**Protein abundance in human A673 Ewing sarcoma cells carrying an uninduced EWSR1-FLI1 shRNA (1 to 458 of 5502)**

A673 is a widely used Ewing sarcoma cell line driven by the EWSR1-FLI1 fusion, an aberrant ETS-family transcription factor that turns GGAA microsatellite repeats into strong enhancers. These cells carry a doxycycline-inducible shRNA against the fusion. Without doxycycline they keep expressing it, so this whole-cell lysate shows the fusion-driven baseline state.

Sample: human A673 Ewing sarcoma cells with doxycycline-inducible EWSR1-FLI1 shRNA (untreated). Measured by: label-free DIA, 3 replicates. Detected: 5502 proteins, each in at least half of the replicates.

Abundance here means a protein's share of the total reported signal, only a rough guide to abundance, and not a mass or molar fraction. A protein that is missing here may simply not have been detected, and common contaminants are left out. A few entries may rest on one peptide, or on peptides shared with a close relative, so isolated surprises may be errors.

• GAPDH  2%
• PKM  1.5%
• EEF2  1.3%
• VIM  1.3%
• FLNA  1.3%
• H4C1  1.3%
• HSPA8  1.3%
• ENO1  1.2%
• VCP  1%
• ACTBL2  0.93%
• HSPD1  0.7%
• HSP90AB1  0.69%
• GSTP1  0.63%
• DYNC1H1  0.61%
• EEF1G  0.6%
• UBA1  0.6%
• EEF1A2  0.59%
• HSP90B1  0.55%
• HNRNPU  0.5%
• PLEC  0.5%
• FASN  0.5%
• DPYSL2  0.48%
• HSPA5  0.46%
• ATP5F1B  0.45%
• ALDOA  0.45%
• HSP90AA1  0.44%
• CALR  0.44%
• LDHA  0.43%
• PRKDC  0.4%
• CLTC  0.4%
• ANXA1  0.39%
• TUBB  0.37%
• HNRNPA2B1  0.37%
• GANAB  0.35%
• YWHAE  0.35%
• HNRNPK  0.35%
• NCL  0.34%
• SRP68  0.33%
• YBX1  0.33%
• ATP5F1A  0.32%
• COL5A1  0.32%
• MYH9  0.31%
• DHX9  0.3%
• ANXA5  0.3%
• ABCF1  0.3%
• HUWE1  0.28%
• PGK1  0.27%
• AHNAK  0.27%
• PIK3AP1  0.27%
• TRAP1  0.27%
• XRCC6  0.27%
• XRCC5  0.27%
• CAD  0.26%
• H1-5  0.25%
• RAN  0.25%
• PDIA3  0.25%
• HSPA9  0.25%
• EIF4A1  0.25%
• TLN1  0.25%
• SEPTIN10  0.24%
• EPB41L2  0.23%
• FN1  0.23%
• EXOC1  0.23%
• TRIM28  0.23%
• LDHB  0.22%
• PRDX1  0.22%
• PTBP1  0.22%
• HNRNPM  0.22%
• HNRNPL  0.22%
• ILF3  0.22%
• IPO5  0.22%
• NPM1  0.21%
• TUBB1  0.21%
• ANXA2  0.21%
• QARS1  0.21%
• RPS3  0.21%
• MSN  0.21%
• RPSA  0.21%
• MINPP1  0.2%
• GPI  0.2%
• RPL4  0.2%
• TKT  0.2%
• VCL  0.2%
• IQGAP1  0.2%
• AHCY  0.2%
• TCP1  0.2%
• DDX21  0.2%
• ATIC  0.2%
• EEF1D  0.19%
• NONO  0.19%
• RPS8  0.19%
• PGD  0.19%
• LMNA  0.19%
• RACK1  0.19%
• CCT8  0.18%
• RNF213  0.18%
• FSCN1  0.18%
• MTHFD1  0.18%
• CHMP4A  0.18%
• PPIA  0.18%
• DNAH8  0.18%
• DNM2  0.17%
• RPL3  0.17%
• ACTN4  0.17%
• CCT4  0.17%
• CCT2  0.17%
• SPTBN1  0.17%
• HSPA4L  0.17%
• RPL7A  0.17%
• HYOU1  0.16%
• PHGDH  0.16%
• UBE2L3  0.16%
• PRDX6  0.16%
• HSPH1  0.16%
• POTEI  0.16%
• METAP2  0.16%
• SFPQ  0.16%
• RPL9  0.16%
• CD99  0.16%
• CFL1  0.16%
• PCBP1  0.15%
• CCT3  0.15%
• VDAC1  0.15%
• PRKCSH  0.15%
• STIP1  0.15%
• P4HB  0.15%
• CCT7  0.15%
• SERPINH1  0.15%
• CD2BP2  0.15%
• EXOSC3  0.15%
• LRPPRC  0.14%
• MED14  0.14%
• TPI1  0.14%
• G6PD  0.14%
• RPL7  0.14%
• PCBP2  0.14%
• CAPRIN1  0.14%
• RPS2  0.13%
• RPS3A  0.13%
• FLNB  0.13%
• PFN1  0.13%
• SERBP1  0.13%
• CANX  0.13%
• EPRS1  0.13%
• AARS1  0.13%
• CSE1L  0.12%
• GDI2  0.12%
• SMC3  0.12%
• PDIA4  0.12%
• NAP1L1  0.12%
• EIF3A  0.12%
• YWHAZ  0.12%
• MATR3  0.12%
• PDIA6  0.12%
• BIN1  0.12%
• RPL23  0.12%
• EIF3B  0.12%
• RPN1  0.12%
• ILF2  0.12%
• HNRNPC  0.12%
• PPIB  0.12%
• MCM2  0.12%
• KPNB1  0.11%
• RPL6  0.11%
• SPTAN1  0.11%
• MCM5  0.11%
• MCM3  0.11%
• CCT5  0.11%
• DDX5  0.11%
• RPL12  0.11%
• SNRNP200  0.11%
• HNRNPUL2  0.11%
• RNH1  0.11%
• SYNCRIP  0.11%
• RPS4X  0.11%
• CTSD  0.11%
• HSPA4  0.1%
• SLC3A2  0.1%
• RTN4  0.1%
• VDAC2  0.1%
• MCM7  0.1%
• MDH2  0.1%
• SSB  0.1%
• CAP1  0.1%
• XPO1  0.1%
• AP2A1  0.1%
• RPL5  0.1%
• TUBB3  0.1%
• COPA  0.099%
• SND1  0.099%
• PGAM1  0.098%
• YWHAQ  0.098%
• PCNA  0.098%
• VARS1  0.097%
• ANXA6  0.097%
• TUFM  0.096%
• MCM4  0.096%
• CLIC1  0.096%
• CS  0.095%
• DPYSL5  0.095%
• PPA1  0.094%
• MCM6  0.093%
• PA2G4  0.093%
• FKBP4  0.093%
• PRPF19  0.093%
• SPTA1  0.093%
• IARS1  0.092%
• EEF1A1  0.092%
• MYH10  0.091%
• RPL18  0.091%
• RPS14  0.091%
• RPS18  0.091%
• PRPF8  0.091%
• HNRNPR  0.091%
• RPN2  0.09%
• PPP2R1A  0.09%
• G3BP1  0.09%
• RRBP1  0.09%
• LARS1  0.09%
• PRDX2  0.089%
• IGF2BP1  0.088%
• COPB1  0.088%
• TBL3  0.088%
• MDH1  0.088%
• KHSRP  0.088%
• NASP  0.088%
• HDLBP  0.087%
• RPL13  0.087%
• SORD  0.086%
• SUPT16H  0.086%
• ACTN1  0.086%
• NARS1  0.086%
• SF3B3  0.085%
• HADHA  0.085%
• EIF4G1  0.085%
• U2AF2  0.085%
• DOCK5  0.085%
• RPS5  0.085%
• PARP1  0.085%
• ACAT1  0.085%
• RPL8  0.085%
• YWHAB  0.084%
• RPS15  0.084%
• RPS6  0.083%
• RPS19  0.083%
• GLG1  0.083%
• RDX  0.083%
• SF3B1  0.082%
• RPS17  0.081%
• GART  0.081%
• RPS13  0.081%
• CCT6A  0.08%
• TRIM4  0.08%
• APEX1  0.08%
• RPL22  0.08%
• PEBP1  0.08%
• RPL23A  0.079%
• EZR  0.078%
• PHB2  0.078%
• CAND1  0.078%
• HSP90AB4P  0.078%
• PSMD2  0.077%
• DDX17  0.077%
• GCN1  0.077%
• ARHGDIA  0.077%
• NRDC  0.077%
• PDCD6IP  0.077%
• SRSF1  0.077%
• CKB  0.075%
• PFKP  0.075%
• FYN  0.075%
• CKAP5  0.075%
• RUVBL1  0.074%
• PSMC3  0.074%
• SSRP1  0.074%
• ACO2  0.073%
• RPS9  0.073%
• RNGTT  0.073%
• TUBA1C  0.073%
• PREX1  0.073%
• RPS7  0.073%
• RPL15  0.072%
• YWHAH  0.072%
• PRDX3  0.072%
• MAPRE1  0.072%
• PSMA1  0.071%
• CCAR2  0.071%
• RPS15A  0.07%
• LMNB1  0.07%
• GSTM3  0.07%
• RPL14  0.07%
• DHX15  0.069%
• RPS11  0.069%
• CHRD  0.069%
• HNRNPA3  0.069%
• YWHAG  0.069%
• ESYT1  0.068%
• COPB2  0.068%
• RUVBL2  0.068%
• UCHL1  0.068%
• OTUD6B  0.067%
• RPL27A  0.067%
• UBR4  0.067%
• RPL27  0.067%
• RPS16  0.066%
• PUF60  0.066%
• NUMA1  0.066%
• SMC1A  0.066%
• ABCD1  0.066%
• WARS1  0.065%
• RPL17  0.065%
• ABCE1  0.065%
• RPL30  0.065%
• WDR1  0.064%
• ESD  0.064%
• UBA2  0.064%
• PABPC1  0.064%
• MAGEE1  0.064%
• GMPS  0.064%
• NES  0.063%
• SCRIB  0.062%
• TUBB6  0.062%
• CERT1  0.062%
• LMNB2  0.062%
• TFRC  0.062%
• UAP1  0.062%
• USP5  0.062%
• KARS1  0.062%
• RPL10A  0.061%
• RPL11  0.061%
• KPNA2  0.061%
• PHB1  0.061%
• UGGT1  0.061%
• DDX6  0.061%
• PSMC6  0.061%
• DDB1  0.061%
• HADHB  0.061%
• SET  0.061%
• DDOST  0.061%
• ATP1A1  0.06%
• PKP1  0.06%
• EIF4G2  0.06%
• ATP2A2  0.06%
• SCEL  0.059%
• FNDC3A  0.059%
• ACTR3  0.059%
• KIF5B  0.058%
• COPG1  0.058%
• SLC25A3  0.058%
• EIF2S1  0.058%
• RPL19  0.058%
• HSP90AB2P  0.058%
• SF3B2  0.057%
• RAB7A  0.057%
• ACTR2  0.057%
• CLIC4  0.057%
• NUDC  0.057%
• TUBB4B  0.057%
• LMAN1  0.057%
• TXNRD1  0.057%
• DDX1  0.057%
• CRIP2  0.057%
• STAT1  0.056%
• AKR1C3  0.056%
• OLA1  0.056%
• IPO7  0.056%
• PSMC2  0.056%
• RPL10  0.056%
• GARS1  0.055%
• RPS25  0.055%
• LMBRD1  0.055%
• PSMD1  0.054%
• SCCPDH  0.054%
• RARS1  0.054%
• HNRNPA1  0.054%
• MARS1  0.054%
• THRAP3  0.053%
• ALYREF  0.053%
• SMC4  0.053%
• PTGES3  0.053%
• PAICS  0.053%
• EIF5A  0.053%
• SNRPE  0.053%
• TUBB8  0.052%
• CSDE1  0.052%
• RPL18A  0.052%
• RPS23  0.052%
• LRRC59  0.052%
• RSBN1L  0.052%
• TUBB2A  0.052%
• URB1  0.052%
• CYB5R3  0.051%
• PFAS  0.051%
• DYNC1I2  0.051%
• SF3A1  0.05%
• VPS13A  0.05%
• SHMT2  0.05%
• PGLS  0.049%
• TARS1  0.049%
• RPL31  0.049%
• AHSA1  0.049%
• HNRNPD  0.049%
• PSMA2  0.049%
• TALDO1  0.049%
• UTRN  0.049%
• MAP4  0.048%
• ENO2  0.048%
• YARS1  0.048%
• ACLY  0.048%
• FARSB  0.048%
• PSMC4  0.048%
• PSME1  0.048%
• DGAT1  0.048%
• PSMC1  0.048%
• CAPZB  0.048%
• HNRNPUL1  0.047%
• ITGA6  0.047%
• FEN1  0.047%
• HNRNPA0  0.047%
• EIF3D  0.046%
• SLC12A2  0.046%
• HNRNPF  0.046%
• H3C1  0.046%
• CTNND1  0.046%
• ATL3  0.046%
• CDK1  0.045%
• CAPZA1  0.045%
• IDH1  0.045%
• EIF3E  0.045%
• DARS1  0.045%
• RPL13A  0.045%
• API5  0.045%
• ISYNA1  0.045%
• HNRNPH1  0.045%
• RPA1  0.045%
• LTA4H  0.045%
• PSMA6  0.044%
• TAGLN2  0.044%
• EIF2S2  0.044%
• SNRPD2  0.044%
• RTCB  0.044%
• CTNNA1  0.044%
• ALDH9A1  0.044%
• ACOT7  0.043%
• HMGB1  0.043%
• UQCRC1  0.043%
• SAE1  0.043%
• TPR  0.043%
• DNAJA1  0.043%
• DNAJB1  0.043%
• CKAP4  0.043%
• ACADVL  0.043%
• HDGF  0.043%
• PRMT5  0.042%
• NAT10  0.042%
• PSMB1  0.042%
• ACAT2  0.042%
• TNPO1  0.042%

Glycolytic enzymes, translation factors, vimentin and filamin-A lead the list, with chaperones close behind, which fits a mesenchymal tumour line. Collagen V alpha-1 ranks fairly high, which suggests the cells deposit extracellular matrix.